**Membrane proteins in invasive CL1-5 versus parental CL1-0 human lung adenocarcinoma cells (1 to 246 of 1230)**

CL1-5 is a highly invasive subline derived from the human lung adenocarcinoma line CL1-0 by repeated selection for cells that cross a Matrigel-coated barrier. Membrane proteins from the two lines were compared by label-free mass spectrometry. The comparison is a common model for finding surface proteins linked to invasion and metastasis.

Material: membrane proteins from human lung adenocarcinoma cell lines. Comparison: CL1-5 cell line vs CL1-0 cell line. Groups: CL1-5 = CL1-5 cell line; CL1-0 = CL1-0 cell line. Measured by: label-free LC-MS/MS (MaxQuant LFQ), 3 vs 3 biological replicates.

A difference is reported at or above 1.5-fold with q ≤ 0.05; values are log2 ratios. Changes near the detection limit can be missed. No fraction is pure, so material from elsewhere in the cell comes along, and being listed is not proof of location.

Of 2184 proteins tested, 607 were higher and 623 lower in “CL1-5” than in “CL1-0”.

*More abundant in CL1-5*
* ANPEP [P15144]  +12.6, 3/3 agree
* CDCP1 [Q9H5V8]  +9.8, 3/3 agree
* MYOF [Q9NZM1]  +7.3, 3/3 agree
* ABCA1 [O95477]  +7.2, 3/3 agree
* CTSB [P07858]  +6.2, 3/3 agree
* ITGA2 [P17301]  +6.1, 3/3 agree
* GPAT3 [Q53EU6]  +4.7, 3/3 agree
* ASPH [Q12797]  +4.2, 3/3 agree
* ITGB4 [P16144]  +4.1, 3/3 agree
* EGFR [P00533]  +4.0, 3/3 agree
* PODXL [O00592]  +3.9, 3/3 agree
* ITPRIP [Q8IWB1]  +3.8, 3/3 agree
* ITPR3 [Q14573]  +3.8, 3/3 agree
* ELOVL1 [Q9BW60]  +3.7, 3/3 agree
* NIBAN2 [Q96TA1]  +3.7, 3/3 agree
* PC [P11498]  +3.6, 3/3 agree
* FTH1 [P02794]  +3.6, 3/3 agree
* SEC11C [Q9BY50]  +3.6, 3/3 agree
* EXT2 [Q93063]  +3.5, 3/3 agree
* ANXA5 [P08758]  +3.5, 3/3 agree
* MACF1 [Q9UPN3]  +3.4, 3/3 agree
* MYO1B [O43795]  +3.4, 3/3 agree
* GGH [Q92820]  +3.1, 3/3 agree
* BPNT2 [Q9NX62]  +3.1, 3/3 agree
* ITGA6 [P23229]  +3.0, 3/3 agree
* FTL [P02792]  +2.9, 3/3 agree
* C2CD2 [Q9Y426]  +2.9, 3/3 agree
* NCEH1 [Q6PIU2]  +2.9, 3/3 agree
* RAB34 [Q9BZG1]  +2.9, 3/3 agree
* FUT8 [Q9BYC5]  +2.9, 3/3 agree
* SUN2 [Q9UH99]  +2.9, 3/3 agree
* PLBD1 [Q6P4A8]  +2.8, 3/3 agree
* AK4 [P27144]  +2.7, 3/3 agree
* AGPAT4 [Q9NRZ5]  +2.7, 3/3 agree
* CYB5A [P00167]  +2.7, 3/3 agree
* SDCBP [O00560]  +2.7, 3/3 agree
* KDSR [Q06136]  +2.7, 3/3 agree
* DSG2 [Q14126]  +2.7, 3/3 agree
* ARSA [P15289]  +2.7, 3/3 agree
* CPNE3 [O75131]  +2.6, 3/3 agree
* HK2 [P52789]  +2.6, 3/3 agree
* PLXND1 [Q9Y4D7]  +2.5, 3/3 agree
* PEDS1 [A5PLL7]  +2.5, 3/3 agree
* RAP2B [P61225]  +2.5, 3/3 agree
* NAGA [P17050]  +2.5, 3/3 agree
* NDFIP1 [Q9BT67]  +2.5, 3/3 agree
* ITPR2 [Q14571]  +2.5, 3/3 agree
* HMOX1 [P09601]  +2.5, 3/3 agree
* PYGB [P11216]  +2.5, 3/3 agree
* TUBB6 [Q9BUF5]  +2.4, 3/3 agree
* PRKCA [P17252]  +2.4, 3/3 agree
* SLC2A1 [P11166]  +2.4, 3/3 agree
* CPNE1 [Q99829]  +2.4, 3/3 agree
* PTPRJ [Q12913]  +2.4, 3/3 agree
* TMEM59 [Q9BXS4]  +2.4, 3/3 agree
* FDFT1 [P37268]  +2.4, 3/3 agree
* TMBIM6 [P55061]  +2.4, 3/3 agree
* B4GAT1 [O43505]  +2.4, 3/3 agree
* KIRREL1 [Q96J84]  +2.3, 3/3 agree
* GNS [P15586]  +2.3, 3/3 agree
* GALNT7 [Q86SF2]  +2.3, 3/3 agree

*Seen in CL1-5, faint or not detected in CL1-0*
* NT5E [P21589]  3/3 replicates
* CD44 [P16070]  3/3 replicates
* TBXAS1 [P24557]  3/3 replicates
* ITGB3 [P05106]  3/3 replicates
* MMP14 [P50281]  3/3 replicates
* AHNAK2 [Q8IVF2]  3/3 replicates
* GRAMD1B [Q3KR37]  3/3 replicates
* KCNMA1 [Q12791]  3/3 replicates
* GNA15 [P30679]  3/3 replicates
* NDRG1 [Q92597]  3/3 replicates
* NRP1 [O14786]  3/3 replicates
* NNT [Q13423]  3/3 replicates
* TOR4A [Q9NXH8]  3/3 replicates
* GPRC5A [Q8NFJ5]  3/3 replicates
* MVP [Q14764]  3/3 replicates
* PECAM1 [P16284]  3/3 replicates
* CACNA2D1 [P54289]  3/3 replicates
* CTSZ [Q9UBR2]  3/3 replicates
* SELENOI [Q9C0D9]  3/3 replicates
* STING1 [Q86WV6]  3/3 replicates
* THBD [P07204]  3/3 replicates
* MICAL2 [O94851]  3/3 replicates
* LGALS3 [P17931]  3/3 replicates
* ENTPD6 [O75354]  3/3 replicates
* KCNN4 [O15554]  3/3 replicates
* WLS [Q5T9L3]  3/3 replicates
* CD70 [P32970]  3/3 replicates
* MGST2 [Q99735]  3/3 replicates
* PLAU [P00749]  3/3 replicates
* CALCOCO2 [Q13137]  3/3 replicates
* UGT8 [Q16880]  3/3 replicates
* AIFM2 [Q9BRQ8]  3/3 replicates
* PLEK2 [Q9NYT0]  3/3 replicates
* APCDD1L [Q8NCL9]  3/3 replicates
* CYBA [P13498]  3/3 replicates
* MGST1 [P10620]  3/3 replicates
* MEST [Q5EB52]  3/3 replicates
* JAG1 [P78504]  3/3 replicates
* CAPN2 [P17655]  3/3 replicates
* LAMB3 [Q13751]  3/3 replicates
* GGT5 [P36269]  3/3 replicates
* CTSL [P07711]  3/3 replicates
* SQSTM1 [Q13501]  3/3 replicates
* GM2A [P17900]  3/3 replicates
* LIPA [P38571]  3/3 replicates
* PRKAR1A [P10644]  3/3 replicates
* TAGLN2 [P37802]  3/3 replicates
* FAM241A [Q8N8J7]  3/3 replicates
* SLC25A46 [Q96AG3]  3/3 replicates
* F3 [P13726]  3/3 replicates
* NBR1 [Q14596]  3/3 replicates
* CPM [P14384]  3/3 replicates
* EPDR1 [Q9UM22]  3/3 replicates
* ABCC2 [Q92887]  3/3 replicates
* TMCC3 [Q9ULS5]  3/3 replicates
* NRP2 [O60462]  3/3 replicates
* COL13A1 [Q5TAT6]  3/3 replicates
* TNFRSF1A [P19438]  3/3 replicates
* MTARC1 [Q5VT66]  3/3 replicates
* IL1RAP [Q9NPH3]  3/3 replicates
* MAN1A1 [P33908]  3/3 replicates
* MCAM [P43121]  3/3 replicates

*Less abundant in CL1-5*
* ANXA1 [P04083]  -9.7, 2/2 agree
* SLC2A3/SLC2A14 [P11169]  -6.0, 3/3 agree
* CXADR [P78310]  -5.5, 3/3 agree
* SLC1A4 [P43007]  -4.6, 3/3 agree
* ATP1A3 [P13637]  -4.5, 3/3 agree
* ALCAM [Q13740]  -4.5, 3/3 agree
* FRRS1 [Q6ZNA5]  -4.5, 3/3 agree
* RTN2 [O75298]  -4.3, 2/2 agree
* CASK [O14936]  -4.3, 3/3 agree
* APOE [P02649]  -4.2, 2/2 agree
* SLC4A2 [P04920]  -3.9, 3/3 agree
* ABCA3 [Q99758]  -3.6, 3/3 agree
* SLC38A1 [Q9H2H9]  -3.5, 3/3 agree
* ERP29 [P30040]  -3.4, 3/3 agree
* F11R [Q9Y624]  -3.4, 3/3 agree
* SEZ6L2 [Q6UXD5]  -3.4, 3/3 agree
* LRP1 [Q07954]  -3.4, 3/3 agree
* MPV17 [P39210]  -3.3, 3/3 agree
* SLC7A5 [Q01650]  -3.3, 3/3 agree
* SLC12A7 [Q9Y666]  -3.3, 3/3 agree
* RDH10 [Q8IZV5]  -3.3, 3/3 agree
* HIP1 [O00291]  -3.2, 2/2 agree
* UACA [Q9BZF9]  -3.1, 3/3 agree
* HDHD5 [Q9BXW7]  -3.1, 2/2 agree
* BCL2L13 [Q9BXK5]  -3.0, 3/3 agree
* CERS4 [Q9HA82]  -3.0, 3/3 agree
* SLC3A2 [P08195]  -2.9, 3/3 agree
* MRC2 [Q9UBG0]  -2.9, 3/3 agree
* SCARB1 [Q8WTV0]  -2.9, 3/3 agree
* GGT7 [Q9UJ14]  -2.8, 3/3 agree
* PYCR1 [P32322]  -2.8, 3/3 agree
* GTF2I [P78347]  -2.7, 3/3 agree
* PHGDH [O43175]  -2.7, 3/3 agree
* SLC39A6 [Q13433]  -2.7, 3/3 agree
* IGF1R [P08069]  -2.6, 3/3 agree
* PLPP6 [Q8IY26]  -2.6, 3/3 agree
* HSD17B10 [Q99714]  -2.6, 3/3 agree
* RBMX/RBMXL1 [P38159]  -2.6, 2/2 agree
* TM7SF2 [O76062]  -2.6, 2/2 agree
* IDH2 [P48735]  -2.6, 2/2 agree
* COLGALT1 [Q8NBJ5]  -2.6, 3/3 agree
* ERBB2 [P04626]  -2.5, 3/3 agree
* ACSL5 [Q9ULC5]  -2.5, 3/3 agree
* TYW1/TYW1B [Q9NV66]  -2.5, 3/3 agree
* NFXL1 [Q6ZNB6]  -2.5, 3/3 agree
* LYN [P07948]  -2.5, 3/3 agree
* PNPLA6 [Q8IY17]  -2.4, 3/3 agree
* CPT1A [P50416]  -2.4, 3/3 agree
* SLC17A5 [Q9NRA2]  -2.4, 3/3 agree
* SLC25A1 [P53007]  -2.4, 3/3 agree
* HNRNPC [P07910]  -2.4, 3/3 agree
* LRPPRC [P42704]  -2.3, 3/3 agree
* FZD2/FZD7 [Q14332]  -2.3, 2/2 agree
* ALYREF [Q86V81]  -2.3, 3/3 agree
* SLC26A6 [Q9BXS9]  -2.3, 3/3 agree
* ATP9A [O75110]  -2.3, 3/3 agree
* CLGN [O14967]  -2.3, 3/3 agree
* COX5A [P20674]  -2.3, 3/3 agree
* RMND1 [Q9NWS8]  -2.2, 3/3 agree
* REEP6 [Q96HR9]  -2.2, 3/3 agree
* USE1 [Q9NZ43]  -2.2, 3/3 agree

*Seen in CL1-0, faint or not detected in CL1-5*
* SLC7A11 [Q9UPY5]  3/3 replicates
* SORL1 [Q92673]  3/3 replicates
* GJA1 [P17302]  3/3 replicates
* SMPDL3B [Q92485]  3/3 replicates
* CD36 [P16671]  3/3 replicates
* PTPRG [P23470]  3/3 replicates
* SDK2 [Q58EX2]  3/3 replicates
* PALM3 [A6NDB9]  3/3 replicates
* SLC6A9 [P48067]  3/3 replicates
* LSR [Q86X29]  3/3 replicates
* RAB39B [Q96DA2]  3/3 replicates
* COX7A2 [P14406]  3/3 replicates
* CKMT1A [P12532]  3/3 replicates
* CCN2 [P29279]  3/3 replicates
* NCR3LG1 [Q68D85]  3/3 replicates
* CALHM5 [Q8N5C1]  3/3 replicates
* SNRPB/SNRPN [P14678]  3/3 replicates
* SLC2A6 [Q9UGQ3]  3/3 replicates
* MT-ATP8 [P03928]  3/3 replicates
* CYP4F22 [Q6NT55]  3/3 replicates
* ALDH1A1 [P00352]  3/3 replicates
* PSENEN [Q9NZ42]  3/3 replicates
* KHDRBS1 [Q07666]  3/3 replicates
* FKBP10 [Q96AY3]  3/3 replicates
* PLS3 [P13797]  3/3 replicates
* NIPSNAP1 [Q9BPW8]  3/3 replicates
* CTSC [P53634]  3/3 replicates
* LRRC4B [Q9NT99]  3/3 replicates
* GALNT4 [Q8N4A0]  3/3 replicates
* LAMB2 [P55268]  3/3 replicates
* SLC43A2 [Q8N370]  3/3 replicates
* CKB [P12277]  3/3 replicates
* VWA8 [A3KMH1]  3/3 replicates
* PIGW [Q7Z7B1]  3/3 replicates
* ROR2 [Q01974]  3/3 replicates
* ATP6V1F [Q16864]  3/3 replicates
* STXBP5 [Q5T5C0]  3/3 replicates
* ITGA7 [Q13683]  3/3 replicates
* TMT1B [Q6UX53]  3/3 replicates
* CAT [P04040]  3/3 replicates
* ICAM5 [Q9UMF0]  3/3 replicates
* POLDIP3 [Q9BY77]  3/3 replicates
* SLC16A13 [Q7RTY0]  3/3 replicates
* DNAH7 [Q8WXX0]  3/3 replicates
* NOTCH3 [Q9UM47]  3/3 replicates
* PALM [O75781]  3/3 replicates
* MTTP [P55157]  3/3 replicates
* TTYH2 [Q9BSA4]  3/3 replicates
* FDXR [P22570]  3/3 replicates
* SLC19A2 [O60779]  3/3 replicates
* PEX2 [P28328]  3/3 replicates
* ENTPD2 [Q9Y5L3]  3/3 replicates
* SLC30A9 [Q6PML9]  3/3 replicates
* PMPCB [O75439]  3/3 replicates
* GALNT14 [Q96FL9]  3/3 replicates
* GGT1/GGT2P/GGT3P [P19440]  3/3 replicates
* SLC43A1 [O75387]  3/3 replicates
* LAMA5 [O15230]  3/3 replicates
* FAM171B [Q6P995]  3/3 replicates
* SLC29A2 [Q14542]  3/3 replicates
* DDX18 [Q9NVP1]  3/3 replicates
* GTPBP4 [Q9BZE4]  3/3 replicates

Proteins raised in CL1-5 include the membrane protease MMP14, CD44, EGFR, CDCP1 and several integrins (alpha-2, alpha-6, beta-3, beta-4), which fits a more invasive and adhesion-remodelled phenotype. ANXA1, CXADR, ALCAM and amino acid transporters such as SLC7A5 and SLC1A4 are markedly lower, and SLC7A11 and CD36 were not detected in CL1-5. Mitochondrial proteins are modestly lower on the CL1-5 side overall, which may partly reflect the composition of the membrane preparations rather than biology.